**KLHL26 – Kelch-like protein 26, Homo sapiens**

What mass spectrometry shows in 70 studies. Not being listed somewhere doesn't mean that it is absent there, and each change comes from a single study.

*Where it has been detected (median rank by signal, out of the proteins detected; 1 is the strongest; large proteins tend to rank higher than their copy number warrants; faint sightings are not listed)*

  CA1 region of hippocampus — #2600 of 5300 (1 study)
  hippocampus — #2600 of 5300 (1 study)
  prefrontal cortex — #3600 of 8500 (1 study)
  HEK293 cells — #4300 of 8700 (3 studies, 3100 to 6100)
  HT-29 cells — #4100 of 7500 (1 study)
  sperm — #3400 of 5000 (1 study)
  RCC4 cells — #3900 of 6300 (1 study)
  2-cell embryo — #3900 of 6100 (1 study)
  SUM159PT cells — #4100 of 6400 (1 study)
  glioblastoma cells — #4500 of 7200 (1 study)
  HCT116 cells — #5000 of 8800 (4 studies, 4500 to 6100)
  K562 cells — #4800 of 8200 (3 studies, 3700 to 5600)
  HAP1 cells — #4300 of 6400 (1 study)
  HEK293T cells — #4900 of 8100 (4 studies, 3600 to 6500)
  RKO cells — #4700 of 7300 (1 study)
  embryoid bodies — #5500 of 9500 (1 study)
  A375 cells — #5200 of 8500 (2 studies, 4200 to 6200)
  Flp-In 293 cells — #4900 of 7700 (1 study)
  Jurkat cells — #5000 of 7700 (1 study)
  HEK293 Flp-In cells — #5200 of 8400 (1 study)
  MDA-MB-231 cells — #5100 of 7900 (2 studies, 4300 to 5800)
  QBI-293 cells — #4800 of 7000 (1 study)
  THP-1 cells — #4900 of 7100 (1 study)
  iPSC-derived dopaminergic neurons — #5500 of 8800 (1 study)
  cerebral organoids — #5100 of 7800 (1 study)
  MCF7 cells — #5600 of 8900 (1 study)
  induced pluripotent stem cells — #6000 of 9600 (2 studies, 5600 to 6400)
  Flp-In T-REx 293 cells — #5600 of 8300 (1 study)
  lymphoma cell lines — #5900 of 9100 (1 study)
  MIA PaCa-2 cells — #5900 of 8600 (1 study)
  SH-SY5Y cells — #6300 of 9400 (3 studies, 5000 to 6400)
  MDA-MB-468 cells — #6800 of 11000 (1 study)
  D283 Med cells — #6500 of 9600 (1 study)
  Huh7 cells — #7100 of 11000 (1 study)
  LS180 cells — #7200 of 11000 (1 study)
  1321N1 cells — #7300 of 11000 (1 study)

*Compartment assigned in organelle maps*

  cytosol, including cytoskeleton — HCC827 cells, MCF7 cells, NCI-H322 cells, U251 cells
  cytosol — NCI-H727 cells, HEK293 cells

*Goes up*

  human DLD-1 colorectal cancer cells | WEHI-092 (10 µM, 6 h) vs DMSO | 1.6x (n=5)
  human DLD-1 colorectal adenocarcinoma cells | WEHI-092 (6 h) vs DMSO | 1.6x (n=5)
  human hiPSC-derived Ngn2-induced neurons vs human hiPSCs | Ngn2-induced neurons (18 days) vs hiPSCs | 4.2x (n=2)
  human iPSC-derived cells carrying doxycycline-inducible NGN2, cultured feeder-free | day 14 of neuronal induction vs undifferentiated iPSCs | 1.9x (n=3)
  human induced pluripotent stem cells 201B7 vs human dermal fibroblasts HDF1388 in culture | iPSC 201B7 vs parental dermal fibroblasts | 3.5x (n=3)
  human KOLF2.1J iPSCs differentiated into neurons in culture | day 21 of neuronal differentiation vs undifferentiated iPSCs | 1.6x (n=5)
  human K029A melanoma cells | chronic BRAF-inhibitor resistant vs parental, both DMSO-treated | 2.8x (n=3)
  human ReNcell neural stem cells differentiated into neurons | day 8 vs day 0 of neuronal induction, 2D culture | 1.8x (n=2)
  human ReNcell neural stem cells differentiated into neurons | day 18 vs day 0 of neuronal induction, 2D culture | 2.2x (n=2)
  human ReNcell neural stem cells differentiated into neurons | day 3 vs day 0 of neuronal induction, 3D culture | 1.6x (n=2)
  human ReNcell neural stem cells differentiated into neurons | day 8 vs day 0 of neuronal induction, 3D culture | 2.2x (n=2)
  human ReNcell neural stem cells differentiated into neurons | day 18 vs day 0 of neuronal induction, 3D culture | 2.5x (n=2)
  human SW620 colorectal adenocarcinoma cells vs human SW480 colorectal adenocarcinoma cells | SW620 vs SW480 cells | 2.3x (n=3)
  human naive pluripotent stem cells differentiated in 2D culture toward trophectoderm | 2% DMSO vs N2B27 medium without DMSO | 1.5x

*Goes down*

  human HT29 colorectal cancer cells | PHD2 and GSTP1 double knockout vs control | 1.8x (n=3)
  proliferative early-passage human IMR90 lung fibroblasts | DMAG-17 (3 days) vs untreated | 3.1x (n=3)
  human KOLF2.1J iPSCs differentiated into neurons in culture | day 3 of neuronal differentiation vs undifferentiated iPSCs | 1.5x (n=5)
  human Ff-I01 iPSCs differentiated into hepatocyte-like cells in 2D culture | day 13 of differentiation vs day 0 iPSCs | 2.1x (n=3)
  human Ff-I01 iPSCs differentiated into hepatocyte-like cells in 2D culture | day 17 of differentiation vs day 0 iPSCs | 2.8x (n=2)
  human Ff-I01 iPSCs differentiated into hepatocyte-like cells in 2D culture | day 21 of differentiation vs day 0 iPSCs | 2.3x (n=3)
  human Jurkat T cells | activation for 6 h vs unstimulated | 2x (n=3)
  human LNCaP cells | compound T (48 h) vs DMSO | 1.9x (n=3)
  human PANC-1 pancreatic cancer cells | PRLX-93936 (500 nM, 10 h) vs DMSO | 2.5x (n=3)
  PMA-differentiated human THP-1 macrophages | MVA infection (12 h) vs mock-infected (12 h) | 1.6x (n=2)
  PMA-differentiated human THP-1 macrophages | MVA infection with cytosine arabinoside (12 h) vs mock-infected (12 h) | 1.5x (n=2)
  human U251 glioblastoma cells under continuous temozolomide treatment | temozolomide for 6 days vs untreated | 1.9x (n=5)

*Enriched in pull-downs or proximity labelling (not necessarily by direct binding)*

  anti-CK1α immunoprecipitates from human cultured cells | wild-type (0 h) CK1α pull-down vs CK1α knockout | 3x (n=4)
  anti-CK1α immunoprecipitates from human cultured cells | wild-type (2 h) CK1α pull-down vs CK1α knockout | 3x (n=4)
  streptavidin pull-downs of BioID-labelled proteins from human Flp-In T-REx 293 cells | PIH1D1 BioID vs EGFP BioID, with FBS | quantified only in PIH1D1 FBS (n=3)
  anti-FLAG pull-downs from human Flp-In T-REx HEK293 cells inducibly expressing V5-FLAG-tagged GCase or empty vector | wild-type GCase pull-down vs empty vector control | 3.9x (n=2)
  anti-FLAG pull-downs from human Flp-In T-REx HEK293 cells inducibly expressing V5-FLAG-tagged GCase or empty vector | E326K GCase pull-down vs empty vector control | 4x (n=2)
  anti-FLAG pull-downs from human Flp-In T-REx HEK293 cells inducibly expressing V5-FLAG-tagged GCase or empty vector | L444P GCase pull-down vs empty vector control | 4.4x (n=2)
  anti-GFP pull-downs from human HEK293 cells | GFP-NRBP1 pull-down vs wild-type cells (no GFP), untreated | 3.2x (n=5, technical repeats)
  anti-GFP pull-downs from human HEK293 cells | GFP-NRBP1 pull-down vs wild-type cells (no GFP), both treated with 0.5 M sorbitol for 30 min | 2.9x (n=5, technical repeats)
  Strep-Tactin pull-downs from human HEK293T cell lysate | ubiquitin pull-down vs empty beads | quantified only in ubiquitin (n=3)
  anti-FLAG pull-downs from human HEK293T cells | FLAG-USP19 pull-down vs FLAG-MXRA8 pull-down | 2.6x (n=4)
  anti-HA pull-downs from human MOLT4 cells transduced with empty vector or HA-tagged NUDCD3 | HA-NUDCD3 wild-type pull-down vs empty vector | quantified only in WT NUDCD3 (n=3)
  StrepTactin pull-downs from in vitro translation reactions in rabbit reticulocyte lysate | TwinStrep-CCT7 pull-down vs mock translation | quantified only in CCT7 bait (n=3)
  StrepTactin pull-downs from in vitro translation reactions in rabbit reticulocyte lysate | TwinStrep-CCT7 vs 3xFLAG-CCT7, StrepTactin pull-downs | quantified only in CCT7 bait (n=3)

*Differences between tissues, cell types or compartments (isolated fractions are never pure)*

  Homo sapiens A549 cells | late vs early endosomes, infected without amphotericin B | 3.3x higher (n=3)

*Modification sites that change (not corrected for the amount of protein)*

  S426 phosphorylation (Q53HC5): human hepatocellular carcinoma cells, phosphopeptide-enriched | glucagon vs vehicle | quantified only in glucagon (n=4)
  S426 phosphorylation (Q53HC5): human MIA PaCa-2 cells | 10% serum (10 min) vs untreated | 2.5x higher (n=4)